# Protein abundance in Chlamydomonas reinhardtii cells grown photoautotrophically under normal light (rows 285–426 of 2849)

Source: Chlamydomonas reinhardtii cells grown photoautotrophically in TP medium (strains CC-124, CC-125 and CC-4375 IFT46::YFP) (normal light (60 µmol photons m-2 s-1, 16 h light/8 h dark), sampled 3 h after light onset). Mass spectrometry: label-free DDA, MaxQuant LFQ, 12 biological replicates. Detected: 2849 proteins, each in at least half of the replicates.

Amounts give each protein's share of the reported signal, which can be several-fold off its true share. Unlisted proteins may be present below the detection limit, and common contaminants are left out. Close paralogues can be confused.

Gene name,Name,Abundance (ppm),Found in
TPIC1,Triose phosphate isomerase___(1 of 1) 5.3.1.1 - Triose-phosphate isomerase / Triosephosphate mutase,590,12/12
RPL5,"Cytosolic 80S ribosomal protein L5___(1 of 1) K02932 - large subunit ribosomal protein L5e (RP-L5e, RPL5)",580,12/12
ACC1,Acetyl-CoA carboxylase___(1 of 1) K01962 - acetyl-CoA carboxylase carboxyl transferase subunit alpha (accA),580,12/12
rpl23,Large ribosomal subunit protein uL23c,570,12/12
PRP8,"Splicing factor, component of the U5 snRNP and of the spliceosome___(1 of 1) K12856 - pre-mRNA-processing factor 8 (PRPF8, PRP8)",570,12/12
CPN60B2,"Chaperonin 60B2___(1 of 3) K04077 - chaperonin GroEL (groEL, HSPD1)",570,12/12
RPL32,"Cytosolic 80S ribosomal protein L32___(1 of 1) K02912 - large subunit ribosomal protein L32e (RP-L32e, RPL32)",570,12/12
RB38,"Chloroplast-targeted RNA-binding protein___(1 of 2) PTHR10302:SF8 - PROTEIN OSB2, CHLOROPLASTIC-RELATED",560,12/12
CPN20,"Chaperonin 20___(1 of 2) PTHR10772//PTHR10772:SF0 - 10 KDA HEAT SHOCK PROTEIN // 20 KDA CHAPERONIN, CHLOROPLASTIC",560,12/12
DLD1,"Dihydrolipoyl dehydrogenase___(1 of 1) PTHR22912:SF151 - DIHYDROLIPOYL DEHYDROGENASE, MITOCHONDRIAL",560,12/12
CHLRE_07g325736v5,(1 of 16) PF04755 - PAP_fibrillin (PAP_fibrillin),560,12/12
PRPS1,Chloroplast Ribosomal Protein S1___(1 of 2) PTHR10724//PTHR10724:SF7 - S1 RNA-BINDING DOMAIN-CONTAINING PROTEIN 1 // RIBOSOMAL PROTEIN S1-RELATED,560,12/12
PSRP1,Plastid-specific ribosomal protein 1___(1 of 1) PTHR33231//PTHR33231:SF1 - FAMILY NOT NAMED // 30S RIBOSOMAL PROTEIN-RELATED,550,12/12
COX2B,"Mitochondrial cytochrome c oxidase subunit II, protein IIb of split subunit___(1 of 1) K02261 - cytochrome c oxidase subunit 2 (COX2)",550,12/12
AAT1,//unknown protein//,550,12/12
PRPS17,Chloroplast ribosomal protein S17___(1 of 3) PTHR10744 - 40S RIBOSOMAL PROTEIN S11 FAMILY MEMBER,550,12/12
CHLRE_06g275100v5,"Nucleolin___(1 of 1) K11294 - nucleolin (NCL, NSR1)",550,12/12
BCC2,Acetyl-CoA biotin carboxyl carrier___(1 of 12) PF00364 - Biotin-requiring enzyme (Biotin_lipoyl),540,10/12
PMA2,"P-type ATPase/cation transporter, plasma membrane___(1 of 3) K01535 - H+-transporting ATPase (E3.6.3.6)",540,12/12
UAP56,"Exon junction complex component, UAP56 DEAD/DEAH box helicase homolog___(1 of 1) K12812 - ATP-dependent RNA helicase UAP56/SUB2 (UAP56, BAT1, SUB2)",540,12/12
SODA,"Superoxide dismutase [Mn], mitochondrial",540,12/12
ASA7,Mitochondrial F1F0 ATP synthase associated protein 7,540,12/12
SHMT2,Serine hydroxymethyltransferase___(1 of 3) 2.1.2.1 - Glycine hydroxymethyltransferase / Threonine aldolase,540,12/12
CGL93,Uncharacterized protein,540,12/12
TAL2,"Putative transaldolase, plastid form___(1 of 1) PTHR10683//PTHR10683:SF10 - TRANSALDOLASE // TRANSALDOLASE-LIKE PROTEIN",540,12/12
MET16,Adenylylphosphosulfate reductase___(1 of 1) 1.8.99.2 - Adenylyl-sulfate reductase,540,12/12
PDC2,"Pyruvate dehydrogenase, E1 component, alpha subunit___(1 of 1) PTHR11516:SF25 - PYRUVATE DEHYDROGENASE E1 COMPONENT SUBUNIT ALPHA-3, CHLOROPLASTIC",530,12/12
FKB16-3,"peptidyl-prolyl cis-trans isomerase, FKBP-type___(1 of 1) PTHR10516//PTHR10516:SF264 - PEPTIDYL-PROLYL CIS-TRANS ISOMERASE // FK506-BINDING PROTEIN 1",530,12/12
CPN60C,Chaperonin 60C___(1 of 1) PTHR11353//PTHR11353:SF80 - CHAPERONIN // SUBFAMILY NOT NAMED,530,12/12
GSA,"Glutamate-1-semialdehyde 2,1-aminomutase, chloroplastic",520,12/12
PFL1,Pyruvate-formate lyase___(1 of 1) 2.3.1.54 - Formate C-acetyltransferase / Pyruvate formate-lyase,520,12/12
CHLRE_07g344400v5,(1 of 3) 1.1.1.95 - Phosphoglycerate dehydrogenase / Phosphoglyceric acid dehydrogenase,520,12/12
LEU1,"Isopropylmalate dehydratase, large subunit___(1 of 1) K01703 - 3-isopropylmalate/(R)-2-methylmalate dehydratase large subunit (leuC)",520,12/12
APX4,Ascorbate peroxidase___(1 of 3) 1.11.1.11 - L-ascorbate peroxidase / Ascorbic acid peroxidase,520,12/12
TSG1,"Glycyl-tRNA synthetase___(1 of 1) K01880 - glycyl-tRNA synthetase (GARS, glyS1)",520,12/12
CYN20-3,Cyclophilin___(1 of 5) K03768 - peptidyl-prolyl cis-trans isomerase B (cyclophilin B),520,12/12
RPS27E1,"Cytosolic 80S ribosomal protein S27, isoform A___(1 of 2) K02978 - small subunit ribosomal protein S27e (RP-S27e, RPS27)",520,12/12
TL19,"Thylakoid llumen protein___(1 of 2) PTHR31407//PTHR31407:SF18 - FAMILY NOT NAMED // PSBP DOMAIN-CONTAINING PROTEIN 4, CHLOROPLASTIC",520,12/12
ASA3,Mitochondrial F1F0 ATP synthase associated protein 3,510,12/12
LCI1,Low-CO2-inducible membrane protein,510,12/12
CHLRE_09g416350v5,"Nucleosome assembly protein___(1 of 2) K11279 - nucleosome assembly protein 1-like 1 (NAP1L1, NRP)",510,12/12
TIC62,possible chloroplast protein translocon component Tic62___(1 of 2) PTHR14194:SF71 - PRESTALK A DIFFERENTIATION PROTEIN A,500,12/12
PRPL10,"Chloroplast ribosomal protein L1___(1 of 1) K02864 - large subunit ribosomal protein L10 (RP-L10, MRPL10, rplJ)",500,12/12
CHLRE_17g710100v5,"(1 of 1) K14863 - ribosome biogenesis protein YTM1 (YTM1, WDR12)",500,12/12
CHLRE_43g760497v5,(1 of 1) PTHR11638//PTHR11638:SF96 - ATP-DEPENDENT CLP PROTEASE // SUBFAMILY NOT NAMED,500,12/12
MAA7,Tryptophan synthase beta subunit___(1 of 1) K01696 - tryptophan synthase beta chain (trpB),500,12/12
PHC5,Pherophorin-chlamydomonas homolog 5___(1 of 70) PF12499 - Pherophorin (DUF3707),500,12/12
STA2,Granule-bound starch synthase I___(1 of 2) 2.4.1.242 - NDP-glucose--starch glucosyltransferase / Waxy protein,490,12/12
CHLRE_02g084000v5,//unknown protein//,490,12/12
PHC15,Pherophorin-chlamydomonas homolog 15___(1 of 70) PF12499 - Pherophorin (DUF3707),490,12/12
CRT2,Calreticulin,490,12/12
PURA,"Adenylosuccinate synthetase, chloroplastic",490,12/12
ASA4,Mitochondrial F1F0 ATP synthase associated protein 4,490,12/12
PRPL13,"Chloroplast ribosomal protein L13___(1 of 1) PTHR11545:SF7 - 50S RIBOSOMAL PROTEIN L13, CHLOROPLASTIC",480,12/12
ppa2,Soluble inorganic pyrophosphatase 2,480,12/12
PRPL11,"Chloroplast ribosomal protein L11___(1 of 1) PTHR11661//PTHR11661:SF7 - 60S RIBOSOMAL PROTEIN L12 // 50S RIBOSOMAL PROTEIN L11, CHLOROPLASTIC-RELATED",480,12/12
STA1,,470,12/12
PHB2,Prohibitin___(1 of 1) K17080 - prohibitin 1 (PHB1),470,12/12
CHLRE_07g343700v5,dihydrolipoyllysine-residue succinyltransferase,470,12/12
ANR1,Anaerobiosis-Related protein 1,470,12/12
PDX1,"Pyridoxin biosynthesis protein___(1 of 1) K06215 - pyridoxal 5-phosphate synthase pdxS subunit (pdxS, pdx1)",470,12/12
DPA1,"LL-diaminopimelate aminotransferase, putative___(1 of 1) K10206 - LL-diaminopimelate aminotransferase (E2.6.1.83)",470,12/12
PST1,Phosphoserine aminotransferase___(1 of 1) 2.6.1.52 - Phosphoserine transaminase / PSAT,460,12/12
MMP1,"Matrix metalloproteinase, gamete lytic enzyme (G-lysin)___(1 of 37) 3.4.24.38 - Gametolysin / Lysin",460,12/12
RPL15,"Cytosolic 80S ribosomal protein L15___(1 of 1) K02877 - large subunit ribosomal protein L15e (RP-L15e, RPL15)",460,12/12
QCR1,Mitochondrial processing peptidase beta subunit and Complex III Core I subunit___(1 of 1) K17732 - mitochondrial-processing peptidase subunit beta,460,12/12
SHMT3,Serine hydroxymethyltransferase___(1 of 3) 2.1.2.1 - Glycine hydroxymethyltransferase / Threonine aldolase,460,12/12
CGE1,GrpE nucleotide release factor___(1 of 1) KOG3003 - Molecular chaperone of the GrpE family,460,12/12
IDH2,"Isocitrate dehydrogenase, NAD-dependent___(1 of 2) 1.1.1.41",450,12/12
CHLRE_09g401886v5,(1 of 1) 1.11.1.5 - Cytochrome-c peroxidase,450,12/12
PRPL28,"Chloroplast ribosomal protein L28, imported to chloroplast___(1 of 1) PTHR13528//PTHR13528:SF5 - 39S RIBOSOMAL PROTEIN L28, MITOCHONDRIAL // SUBFAMILY NOT NAMED",450,12/12
PETs,"Polyprotein of EF-Ts, chloroplastic",450,12/12
CHLRE_11g481126v5,(1 of 1) PTHR19370:SF90 - NADH-CYTOCHROME B5 REDUCTASE 2,450,12/12
LEU3,Isopropylmalate dehydrogenase___(1 of 1) 1.1.1.85 - 3-isopropylmalate dehydrogenase / IMDH,450,12/12
NOP56,"Nucleolar protein, Component of C/D snoRNPs___(1 of 1) K14564 - nucleolar protein 56 (NOP56)",440,12/12
QCR7,"Ubiquinol:cytochrome c oxidoreductase 14 kDa subunit, mitochondrial___(1 of 1) K00417 - ubiquinol-cytochrome c reductase subunit 7 (QCR7, UQCRB)",440,12/12
NOP58,"Nucleolar protein, Component of C/D snoRNPs___(1 of 1) K14565 - nucleolar protein 58 (NOP58)",440,12/12
STA6,ADP-glucose pyrophosphorylase small subunit___(1 of 1) PTHR22572//PTHR22572:SF79 - SUGAR-1-PHOSPHATE GUANYL TRANSFERASE // SUBFAMILY NOT NAMED,440,12/12
COX5C,Mitochondrial cytochrome c oxidase 11 kD subunit,440,12/12
CHLRE_13g566000v5,Putative monofunctional formate-tetrahydrofolate ligase___(1 of 1) 6.3.4.3 - Formate--tetrahydrofolate ligase / Tetrahydrofolic formylase,440,12/12
SGA1,,440,12/12
HPR1,Hydroxypyruvate reductase___(1 of 1) 1.1.1.29 - Glycerate dehydrogenase / Hydroxypyruvate reductase,440,12/12
CLPC1,"ClpC chaperone, Hsp100 family",440,12/12
TEF30,"conserved expressed protein, SHOOT1 homolog___(1 of 2) PTHR17130//PTHR17130:SF24 - MITOCHONDRIAL OUTER MEMBRANE PROTEIN 25 // GAN",440,12/12
PDH2,"Pyruvate dehydrogenase E1 beta subunit___(1 of 1) PTHR11624:SF76 - PYRUVATE DEHYDROGENASE E1 COMPONENT SUBUNIT BETA-2, CHLOROPLASTIC-RELATED",440,12/12
AST1,"Aspartate aminotransferase___(1 of 1) K14454 - aspartate aminotransferase, cytoplasmic (GOT1)",440,12/12
CHLRE_09g410250v5,//unknown protein//,430,12/12
RPL7AE,"Cytosolic 80S ribosomal protein L7ae___(1 of 1) K12845 - U4/U6 small nuclear ribonucleoprotein SNU13 (SNU13, NHP2L)",430,11/12
HBD1,"3-hydroxybutyrate dehydrogenase___(1 of 1) PTHR24322:SF513 - PROTEIN DHS-2, ISOFORM A",430,12/12
CEP1,Cysteine endopeptidase___(1 of 1) K16292 - KDEL-tailed cysteine endopeptidase,430,12/12
ATPVG,"Vacuolar ATP synthase subunit G___(1 of 1) K02152 - V-type H+-transporting ATPase subunit G (ATPeV1G, ATP6G)",430,12/12
DLE2,Caltractin,420,12/12
PGI1,Phosphoglucose isomerase___(1 of 1) 5.3.1.9 - Glucose-6-phosphate isomerase / Phosphosaccharomutase,420,12/12
PGM1,"Phosphoglycerate mutase, 2,3-bisphosphoglycerate-independent___(1 of 1) K15633 - 2,3-bisphosphoglycerate-independent phosphoglycerate mutase (gpmI)",420,12/12
AGG3,Aggregation 3___(1 of 4) K03809 - NAD(P)H dehydrogenase (quinone) (wrbA),420,12/12
UGD2,UDP-glucose dehydrogenase___(1 of 3) 1.1.1.22 - UDP-glucose 6-dehydrogenase,420,12/12
CHLRE_11g467700v5,Uroporphyrinogen decarboxylase,420,12/12
HSP70C,Heat shock protein 70C___(1 of 1) K04043 - molecular chaperone DnaK (dnaK),410,12/12
rpl16,Large ribosomal subunit protein uL16c,410,12/12
PRPL32,Chloroplast ribosomal protein L32___(1 of 2) PF01783 - Ribosomal L32p protein family (Ribosomal_L32p),410,12/12
PGL1,6-phosphogluconolactonase___(1 of 2) 3.1.1.31 - 6-phosphogluconolactonase,410,12/12
NAR1.2,Inorganic carbon channel localized at chloroplast membrane___(1 of 6) PTHR30520//PTHR30520:SF0 - FORMATE TRANSPORTER-RELATED // FORMATE TRANSPORTER 1-RELATED,410,12/12
CLPB3,"ClpB chaperone, Hsp100 family___(1 of 1) PTHR11638//PTHR11638:SF121 - ATP-DEPENDENT CLP PROTEASE // CHAPERONE PROTEIN CLPB3, CHLOROPLASTIC",410,12/12
FAP332,Flagellar Associated Protein 332___(1 of 2) PTHR11711:SF181 - ADP-RIBOSYLATION FACTOR A1F,400,12/12
LEU1S,"Isopropylmalate dehydratase, small subunit___(1 of 1) K01704 - 3-isopropylmalate/(R)-2-methylmalate dehydratase small subunit (leuD)",400,12/12
GSF1,Ferredoxin-dependent glutamate synthase___(1 of 1) 1.4.7.1,400,12/12
CHLRE_06g300700v5,Flavin reductase___(1 of 1) PTHR15020//PTHR15020:SF25 - FLAVIN REDUCTASE-RELATED // SUBFAMILY NOT NAMED,400,12/12
BCC1,"Acetyl-CoA biotin carboxyl carrier___(1 of 1) K02160 - acetyl-CoA carboxylase biotin carboxyl carrier protein (accB, bccP)",400,12/12
TEF9,"conserved expressed protein, possible chloroplast localization___(1 of 2) PF13301 - Protein of unknown function (DUF4079) (DUF4079)",400,10/12
PYK1,Pyruvate kinase___(1 of 1) PTHR11817//PTHR11817:SF5 - PYRUVATE KINASE // PYRUVATE KINASE-RELATED,400,12/12
PYK5,Pyruvate kinase___(1 of 3) PTHR11817:SF4 - PYRUVATE KINASE,400,12/12
THS1,Threonine synthase___(1 of 1) 4.2.3.1 - Threonine synthase,400,12/12
ALAD,Delta-aminolevulinic acid dehydratase___(1 of 1) 4.2.1.24 - Porphobilinogen synthase / Delta-aminolevulinic acid dehydratase,390,12/12
PRPS15,"Chloroplast ribosomal protein S15___(1 of 2) PTHR23321 - RIBOSOMAL PROTEIN S15, BACTERIAL AND ORGANELLAR",390,12/12
PRPL4,"Chloroplast ribosomal protein L4___(1 of 1) PTHR10746//PTHR10746:SF10 - 50S RIBOSOMAL PROTEIN L4 // 50S RIBOSOMAL PROTEIN L4, CHLOROPLASTIC",390,12/12
CHLRE_12g490350v5,"4-hydroxy-3-methylbut-2-en-1-yl diphosphate synthase (ferredoxin), chloroplastic",380,12/12
CDC48,"Cell Division Cycle protein 48___(1 of 1) K13525 - transitional endoplasmic reticulum ATPase (VCP, CDC48)",380,12/12
CHLRE_06g278148v5,(1 of 2) K18121 - glyoxylate/succinic semialdehyde reductase (GLYR),380,12/12
ATPVE,"Vacuolar ATP synthase subunit E___(1 of 1) K02150 - V-type H+-transporting ATPase subunit E (ATPeV1E, ATP6E)",380,12/12
ARL3,ADP-ribosylation factor-like protein 3,380,12/12
GYD1,Glycolate dehydrogenase___(1 of 1) K18930 - D-lactate dehydrogenase (dld),380,12/12
Cre02.g073550.t1.2,Nucleosome assembly protein___(1 of 1) PTHR11875//PTHR11875:SF7 - TESTIS-SPECIFIC Y-ENCODED PROTEIN // AT14585P-RELATED,380,12/12
CPK3,"Carbohydrate/purine kinase and Flagellar Associated Protein___(1 of 1) K00856 - adenosine kinase (E2.7.1.20, ADK)",380,12/12
ASA6,Mitochondrial F1F0 ATP synthase associated protein 6,380,12/12
BIP1,"Endoplasmic reticulum associated Hsp70 protein___(1 of 2) K09490 - heat shock 70kDa protein 5 (HSPA5, BIP)",380,12/12
ALS1,"Acetolactate synthase, large subunit___(1 of 1) K01652 - acetolactate synthase I/II/III large subunit (E2.2.1.6L, ilvB, ilvG, ilvI)",370,12/12
CHLRE_11g477950v5,(1 of 4) PTHR16222//PTHR16222:SF17 - ADP-RIBOSYLGLYCOHYDROLASE // SUBFAMILY NOT NAMED,370,12/12
CHLRE_02g081250v5,//unknown protein//,370,12/12
ATPVB,"Vacuolar ATP synthase subunit B___(1 of 1) K02147 - V-type H+-transporting ATPase subunit B (ATPeV1B, ATP6B)",370,12/12
CPLD59,"thylakoid lumenal 17.4 kDa protein___(1 of 2) PTHR14136:SF11 - THYLAKOID LUMENAL 17.4 KDA PROTEIN, CHLOROPLASTIC",370,12/12
VIPP1,Vesicle inducing protein in plastids 1___(1 of 2) K03969 - phage shock protein A (pspA),370,12/12
PRPL18,"Chloroplast ribosomal protein L18___(1 of 1) K02881 - large subunit ribosomal protein L18 (RP-L18, MRPL18, rplR)",360,12/12
ADK3,Adenylate kinase___(1 of 1) PTHR23359:SF72 - ADENYLATE KINASE FAMILY PROTEIN,360,12/12
RB47,Polyadenylate-binding protein RB47___(1 of 1) K13126 - polyadenylate-binding protein (PABPC),360,12/12
CHLRE_14g619133v5,"(1 of 1) K00234 - succinate dehydrogenase (ubiquinone) flavoprotein subunit (SDHA, SDH1)",360,12/12
LCI11A,"Low-CO2-inducible membrane protein___(1 of 10) PF01062 - Bestrophin, RFP-TM, chloride channel (Bestrophin)",360,12/12
ASA8,Mitochondrial F1F0 ATP synthase associated protein 8,360,12/12
CPN23,"Chaperonin 23___(1 of 2) PTHR10772//PTHR10772:SF0 - 10 KDA HEAT SHOCK PROTEIN // 20 KDA CHAPERONIN, CHLOROPLASTIC",360,12/12
HCF136,"Photosystem II stability/assembly factor HCF136___(1 of 1) PTHR32010:SF6 - PHOTOSYSTEM II STABILITY/ASSEMBLY FACTOR HCF136, CHLOROPLASTIC",360,12/12
PRPL24,"Chloroplast ribosomal protein L24___(1 of 1) PTHR12903:SF1 - 50S RIBOSOMAL PROTEIN L24, CHLOROPLASTIC",350,12/12
FBA1,"Fructose-1,6-bisphosphate aldolase___(1 of 1) PTHR11627//PTHR11627:SF6 - FRUCTOSE-BISPHOSPHATE ALDOLASE // SUBFAMILY NOT NAMED",350,12/12
RPL26,"Cytosolic 80S ribosomal protein L26___(1 of 1) K02898 - large subunit ribosomal protein L26e (RP-L26e, RPL26)",350,12/12